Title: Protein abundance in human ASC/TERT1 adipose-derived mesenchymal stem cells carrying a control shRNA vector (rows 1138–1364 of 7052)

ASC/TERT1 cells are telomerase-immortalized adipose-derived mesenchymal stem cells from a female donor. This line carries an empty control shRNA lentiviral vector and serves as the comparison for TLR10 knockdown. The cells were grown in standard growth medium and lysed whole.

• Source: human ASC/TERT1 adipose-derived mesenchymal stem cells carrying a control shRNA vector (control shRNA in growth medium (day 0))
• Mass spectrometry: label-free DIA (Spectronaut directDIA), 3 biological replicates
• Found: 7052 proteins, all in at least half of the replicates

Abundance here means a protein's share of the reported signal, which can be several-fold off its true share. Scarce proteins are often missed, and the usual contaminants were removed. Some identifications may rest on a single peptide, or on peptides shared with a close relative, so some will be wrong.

rank	gene	accession	protein	abundance (ppm)
1138	EIF4A2	Q14240	Eukaryotic initiation factor 4A-II	110
1139	CNP	P09543	2',3'-cyclic-nucleotide 3'-phosphodiesterase	110
1140	GGCT	O75223	Gamma-glutamylcyclotransferase	110
1141	KDR	P35968	Vascular endothelial growth factor receptor 2	110
1142	TTC1	Q99614	Tetratricopeptide repeat protein 1	110
1143	DNASE2	O00115	Deoxyribonuclease-2-alpha	110
1144	SSR1	P43307	Translocon-associated protein subunit alpha	110
1145	GMPS	P49915	GMP synthase [glutamine-hydrolyzing]	110
1146	PPIL1	Q9Y3C6	Peptidyl-prolyl cis-trans isomerase-like 1	110
1147	MOB1B/MOB1A	Q7L9L4	MOB kinase activator 1B	110
1148	CCDC50	Q8IVM0	Coiled-coil domain-containing protein 50	110
1149	ENAH	Q8N8S7	Protein enabled homolog	110
1150	AP3D1	O14617	AP-3 complex subunit delta-1	110
1151	ARPC1A	Q92747	Actin-related protein 2/3 complex subunit 1A	110
1152	POFUT2	Q9Y2G5	GDP-fucose protein O-fucosyltransferase 2	110
1153	ATAD3A	Q9NVI7	ATPase family AAA domain-containing protein 3A	110
1154	HDAC2	Q92769	Histone deacetylase 2	110
1155	KPNA6	O60684	Importin subunit alpha-7	110
1156	EIF5B	O60841	Eukaryotic translation initiation factor 5B	110
1157	TCEA1	P23193	Transcription elongation factor A protein 1	110
1158	DNAJA2	O60884	DnaJ homolog subfamily A member 2	110
1159	ATP5F1D	P30049	ATP synthase F(1) complex subunit delta, mitochondrial	110
1160	PSMB4	P28070	Proteasome subunit beta type-4	110
1161	ME1	P48163	NADP-dependent malic enzyme	110
1162	RAB10	P61026	Ras-related protein Rab-10	110
1163	CARS1	P49589	Cysteine--tRNA ligase, cytoplasmic	110
1164	TMEM43	Q9BTV4	Transmembrane protein 43	110
1165	NPLOC4	Q8TAT6	Nuclear protein localization protein 4 homolog	110
1166	ABCE1	P61221	ATP-binding cassette sub-family E member 1	110
1167	OGFOD3	Q6PK18	2-oxoglutarate and iron-dependent oxygenase domain-containing protein 3	110
1168	FAP	Q12884	Prolyl endopeptidase FAP	110
1169	BLMH	Q13867	Bleomycin hydrolase	110
1170	HSBP1	O75506	Heat shock factor-binding protein 1	110
1171	BLVRA	P53004	Biliverdin reductase A	110
1172	SPATS2L	Q9NUQ6	SPATS2-like protein	110
1173	ATP5ME	P56385	ATP synthase F(0) complex subunit e, mitochondrial	110
1174	ITGA1	P56199	Integrin alpha-1	110
1175	PDGFRB	P09619	Platelet-derived growth factor receptor beta	110
1176	PCYT1A	P49585	Choline-phosphate cytidylyltransferase A	110
1177	NDUFV2	P19404	NADH dehydrogenase [ubiquinone] flavoprotein 2, mitochondrial	110
1178	FAH	P16930	Fumarylacetoacetase	110
1179	TRIR	Q9BQ61	Telomerase RNA component interacting RNase	110
1180	AHNAK2	Q8IVF2	Protein AHNAK2	110
1181	SF3A3	Q12874	Splicing factor 3A subunit 3	110
1182	DPP7	Q9UHL4	Dipeptidyl peptidase 2	110
1183	RPS5	P46782	Small ribosomal subunit protein uS7	110
1184	ASAP1	Q9ULH1	Arf-GAP with SH3 domain, ANK repeat and PH domain-containing protein 1	100
1185	CFDP1	Q9UEE9	Craniofacial development protein 1	100
1186	ESD	P10768	S-formylglutathione hydrolase	100
1187	SNRPB	P14678	Small nuclear ribonucleoprotein-associated proteins B and B'	100
1188	SH3PXD2B	A1X283	SH3 and PX domain-containing protein 2B	100
1189	RAB18	Q9NP72	Ras-related protein Rab-18	100
1190	PFAS	O15067	Phosphoribosylformylglycinamidine synthase	100
1191	CSK	P41240	Tyrosine-protein kinase CSK	100
1192	RAP2B	P61225	Ras-related protein Rap-2b	100
1193	MARS1	P56192	Methionine--tRNA ligase, cytoplasmic	100
1194	EIF2AK2	P19525	Interferon-induced, double-stranded RNA-activated protein kinase	100
1195	ADIRF	Q15847	Adipogenesis regulatory factor	100
1196	COX6B1	P14854	Cytochrome c oxidase subunit 6B1	100
1197	KCTD12	Q96CX2	BTB/POZ domain-containing protein KCTD12	100
1198	RANGAP1	P46060	Ran GTPase-activating protein 1	100
1199	UVRAG	Q9P2Y5	UV radiation resistance-associated gene protein	100
1200	GSTM3	P21266	Glutathione S-transferase Mu 3	100
1201	UFL1	O94874	E3 UFM1-protein ligase 1	100
1202	H2AZ1/H2AZ2	P0C0S5	Histone H2A.Z	100
1203	ARHGAP18	Q8N392	Rho GTPase-activating protein 18	100
1204	TOMM70	O94826	Mitochondrial import receptor subunit TOM70	100
1205	GALK1	P51570	Galactokinase	100
1206	CRABP2	P29373	Cellular retinoic acid-binding protein 2	100
1207	NQO1	P15559	NAD(P)H dehydrogenase [quinone] 1	100
1208	HSPB6	O14558	Heat shock protein beta-6	100
1209	WIPI1	Q5MNZ9	WD repeat domain phosphoinositide-interacting protein 1	100
1210	NLN	Q9BYT8	Neurolysin, mitochondrial	100
1211	TPBG	Q13641	Trophoblast glycoprotein	100
1212	POTEJ	P0CG39	POTE ankyrin domain family member J	100
1213	SRSF6	Q13247	Serine/arginine-rich splicing factor 6	100
1214	JPT2	Q9H910	Jupiter microtubule associated homolog 2	100
1215	VASP	P50552	Vasodilator-stimulated phosphoprotein	100
1216	TWF1	Q12792	Twinfilin-1	100
1217	PSMD11	O00231	26S proteasome non-ATPase regulatory subunit 11	100
1218	ACTBL2	Q562R1	Beta-actin-like protein 2	100
1219	SFXN1	Q9H9B4	Sideroflexin-1	100
1220	LRPAP1	P30533	Alpha-2-macroglobulin receptor-associated protein	100
1221	ISG15	P05161	Ubiquitin-like protein ISG15	100
1222	PALM2AKAP2	Q9Y2D5	PALM2-AKAP2 fusion protein	100
1223	DPM1	O60762	Dolichol-phosphate mannosyltransferase subunit 1	100
1224	GNL3	Q9BVP2	Guanine nucleotide-binding protein-like 3	99
1225	EIF4B	P23588	Eukaryotic translation initiation factor 4B	99
1226	CYFIP1	Q7L576	Cytoplasmic FMR1-interacting protein 1	99
1227	PLD3	Q8IV08	5'-3' exonuclease PLD3	99
1228	GSTM2	P28161	Glutathione S-transferase Mu 2	99
1229	ATL3	Q6DD88	Atlastin-3	99
1230	NPC2	P61916	NPC intracellular cholesterol transporter 2	98
1231	ALDH18A1	P54886	Delta-1-pyrroline-5-carboxylate synthase	98
1232	ATP5F1EP2	Q5VTU8	ATP synthase subunit epsilon-like protein, mitochondrial	98
1233	PURB	Q96QR8	Transcriptional regulator protein Pur-beta	98
1234	PRAF2	O60831	PRA1 family protein 2	98
1235	PCNP	Q8WW12	PEST proteolytic signal-containing nuclear protein	98
1236	DCN	P07585	Decorin	98
1237	CPM	P14384	Carboxypeptidase M	98
1238	NUCB2	P80303	Nucleobindin-2	97
1239	AK3	Q9UIJ7	GTP:AMP phosphotransferase AK3, mitochondrial	97
1240	ARFGAP1	Q8N6T3	ADP-ribosylation factor GTPase-activating protein 1	97
1241	LAMTOR3	Q9UHA4	Ragulator complex protein LAMTOR3	97
1242	PPP3CA	Q08209	Protein phosphatase 3 catalytic subunit alpha	97
1243	CEP170	Q5SW79	Centrosomal protein of 170 kDa	97
1244	NUDT21	O43809	Cleavage and polyadenylation specificity factor subunit 5	97
1245	SQSTM1	Q13501	Sequestosome-1	97
1246	SLC7A5	Q01650	Large neutral amino acids transporter small subunit 1	97
1247	ACY1	Q03154	Aminoacylase-1	97
1248	CLINT1	Q14677	Clathrin interactor 1	96
1249	PPP1R18	Q6NYC8	Phostensin	96
1250	NUP155	O75694	Nuclear pore complex protein Nup155	96
1251	SUGT1	Q9Y2Z0	Protein SGT1 homolog	95
1252	ADSS2	P30520	Adenylosuccinate synthetase isozyme 2	95
1253	BTF3	P20290	Transcription factor BTF3	95
1254	RBM8A	Q9Y5S9	RNA-binding protein 8A	95
1255	CUL2	Q13617	Cullin-2	95
1256	EIF3J	O75822	Eukaryotic translation initiation factor 3 subunit J	95
1257	SKIC3	Q6PGP7	Superkiller complex protein 3	95
1258	EML5	Q05BV3	Echinoderm microtubule-associated protein-like 5	95
1259	PRKCA	P17252	Protein kinase C alpha type	95
1260	RBM39	Q14498	RNA-binding protein 39	95
1261	GMPPA	Q96IJ6	Mannose-1-phosphate guanylyltransferase regulatory subunit alpha	94
1262	UQCRC2	P22695	Cytochrome b-c1 complex subunit 2, mitochondrial	94
1263	STRAP	Q9Y3F4	Serine-threonine kinase receptor-associated protein	94
1264	BAG2	O95816	BAG family molecular chaperone regulator 2	94
1265	LRRC40	Q9H9A6	Leucine-rich repeat-containing protein 40	94
1266	GOPC	Q9HD26	Golgi-associated PDZ and coiled-coil motif-containing protein	94
1267	WDR12	Q9GZL7	Ribosome biogenesis protein WDR12	94
1268	SNX5	Q9Y5X3	Sorting nexin-5	94
1269	SRP54	P61011	Signal recognition particle subunit SRP54	94
1270	FXR1	P51114	RNA-binding protein FXR1	94
1271	NAA16	Q6N069	N-alpha-acetyltransferase 16, NatA auxiliary subunit	94
1272	PRCP	P42785	Lysosomal Pro-X carboxypeptidase	94
1273	COPS2	P61201	COP9 signalosome complex subunit 2	94
1274	DIAPH1	O60610	Protein diaphanous homolog 1	93
1275	EFHD1	Q9BUP0	EF-hand domain-containing protein D1	93
1276	LSS	P48449	Lanosterol synthase	93
1277	PSAT1	Q9Y617	Phosphoserine aminotransferase	93
1278	YIPF5	Q969M3	Protein YIPF5	93
1279	AGO2	Q9UKV8	Protein argonaute-2	93
1280	CORO1B	Q9BR76	Coronin-1B	93
1281	G3BP2	Q9UN86	Ras GTPase-activating protein-binding protein 2	93
1282	MTCH2	Q9Y6C9	Mitochondrial carrier homolog 2	93
1283	TCOF1	Q13428	Treacle protein	92
1284	TRIOBP	Q9H2D6	TRIO and F-actin-binding protein	92
1285	OGDH	Q02218	2-oxoglutarate dehydrogenase complex component E1	92
1286	ADAR	P55265	Double-stranded RNA-specific adenosine deaminase	92
1287	PPP6C	O00743	Serine/threonine-protein phosphatase 6 catalytic subunit	92
1288	CARM1	Q86X55	Histone-arginine methyltransferase CARM1	91
1289	CIRBP	Q14011	Cold-inducible RNA-binding protein	91
1290	ROCK2	O75116	Rho-associated protein kinase 2	91
1291	S100A4	P26447	Protein S100-A4	91
1292	RPA3	P35244	Replication protein A 14 kDa subunit	91
1293	ABHD14B	Q96IU4	Putative protein-lysine deacylase ABHD14B	91
1294	EML4	Q9HC35	Echinoderm microtubule-associated protein-like 4	91
1295	ASL	P04424	Argininosuccinate lyase	91
1296	ARL8B	Q9NVJ2	ADP-ribosylation factor-like protein 8B	91
1297	HINT1	P49773	Adenosine 5'-monophosphoramidase HINT1	90
1298	PPIF	P30405	Peptidyl-prolyl cis-trans isomerase F, mitochondrial	90
1299	HUWE1	Q7Z6Z7	E3 ubiquitin-protein ligase HUWE1	90
1300	NUP54	Q7Z3B4	Nucleoporin p54	90
1301	FHL3	Q13643	Four and a half LIM domains protein 3	90
1302	MOXD1	Q6UVY6	DBH-like monooxygenase protein 1	90
1303	CCS	O14618	Copper chaperone for superoxide dismutase	90
1304	NDUFB10	O96000	NADH dehydrogenase [ubiquinone] 1 beta subcomplex subunit 10	90
1305	FAM120A	Q9NZB2	Constitutive coactivator of PPAR-gamma-like protein 1	90
1306	TRIM5	Q9C035	Tripartite motif-containing protein 5	89
1307	SNAP29	O95721	Synaptosomal-associated protein 29	89
1308	ARF6	P62330	ADP-ribosylation factor 6	89
1309	SNRPC	P09234	U1 small nuclear ribonucleoprotein C	89
1310	ATP6V1G1	O75348	V-type proton ATPase subunit G 1	89
1311	MCM4	P33991	DNA replication licensing factor MCM4	89
1312	SDHB	P21912	Succinate dehydrogenase [ubiquinone] iron-sulfur subunit, mitochondrial	89
1313	TXNL1	O43396	Thioredoxin-like protein 1	89
1314	PSMD12	O00232	26S proteasome non-ATPase regulatory subunit 12	89
1315	NDUFA5	Q16718	NADH dehydrogenase [ubiquinone] 1 alpha subcomplex subunit 5	89
1316	RMDN1	Q96DB5	Regulator of microtubule dynamics protein 1	89
1317	RBM14	Q96PK6	RNA-binding protein 14	89
1318	PRKAR2A	P13861	cAMP-dependent protein kinase type II-alpha regulatory subunit	89
1319	CHST2	Q9Y4C5	Carbohydrate sulfotransferase 2	88
1320	GOT1	P17174	Aspartate aminotransferase, cytoplasmic	88
1321	UBTF	P17480	Nucleolar transcription factor 1	88
1322	PACS1	Q6VY07	Phosphofurin acidic cluster sorting protein 1	88
1323	PIK3C3	Q8NEB9	Phosphatidylinositol 3-kinase catalytic subunit type 3	88
1324	LPXN	O60711	Leupaxin	88
1325	SF3B6	Q9Y3B4	Splicing factor 3B subunit 6	88
1326	XPOT	O43592	Exportin-T	87
1327	PSPH	P78330	Phosphoserine phosphatase	87
1328	NDUFB11	Q9NX14	NADH dehydrogenase [ubiquinone] 1 beta subcomplex subunit 11, mitochondrial	87
1329	SUMF2	Q8NBJ7	Inactive C-alpha-formylglycine-generating enzyme 2	87
1330	MT-CO2	P00403	Cytochrome c oxidase subunit 2	87
1331	CBR3	O75828	Carbonyl reductase [NADPH] 3	86
1332	SNX2	O60749	Sorting nexin-2	86
1333	SNU13	P55769	NHP2-like protein 1	86
1334	ACTL6A	O96019	Actin-like protein 6A	86
1335	CNPY2	Q9Y2B0	Protein canopy homolog 2	86
1336	GRHPR	Q9UBQ7	Glyoxylate reductase/hydroxypyruvate reductase	86
1337	GARIN5B	Q8N5Q1	Golgi-associated RAB2 interactor protein 5B	86
1338	OSBP	P22059	Oxysterol-binding protein 1	86
1339	STAT2	P52630	Signal transducer and activator of transcription 2	86
1340	AP1M1	Q9BXS5	AP-1 complex subunit mu-1	86
1341	ECI2	O75521	Enoyl-CoA delta isomerase 2	86
1342	NUP98	P52948	Nuclear pore complex protein Nup98-Nup96	85
1343	ACOT9	Q9Y305	Acyl-coenzyme A thioesterase 9, mitochondrial	85
1344	NOP2	P46087	28S rRNA (cytosine(4447)-C(5))-methyltransferase	85
1345	SRPRA	P08240	Signal recognition particle receptor subunit alpha	85
1346	LSM2	Q9Y333	U6 snRNA-associated Sm-like protein LSm2	85
1347	CTBP1	Q13363	C-terminal-binding protein 1	85
1348	RAB1B	Q9H0U4	Ras-related protein Rab-1B	85
1349	OPTN	Q96CV9	Optineurin	85
1350	MCRIP1	C9JLW8	Mapk-regulated corepressor-interacting protein 1	85
1351	TIMM13	Q9Y5L4	Mitochondrial import inner membrane translocase subunit Tim13	85
1352	NCKAP1	Q9Y2A7	Nck-associated protein 1	85
1353	RHOG	P84095	Rho-related GTP-binding protein RhoG	85
1354	STX7	O15400	Syntaxin-7	85
1355	SRSF5	Q13243	Serine/arginine-rich splicing factor 5	84
1356	PRNP	P04156	Major prion protein	84
1357	MMP2	P08253	72 kDa type IV collagenase	84
1358	ASS1	P00966	Argininosuccinate synthase	84
1359	SNRPE	P62304	Small nuclear ribonucleoprotein E	84
1360	NCLN	Q969V3	BOS complex subunit NCLN	84
1361	PRKRA	O75569	Interferon-inducible double-stranded RNA-dependent protein kinase activator A	84
1362	IDE	P14735	Insulin-degrading enzyme	84
1363	NOTCH2	Q04721	Neurogenic locus notch homolog protein 2	84
1364	BCAP31	P51572	B-cell receptor-associated protein 31	83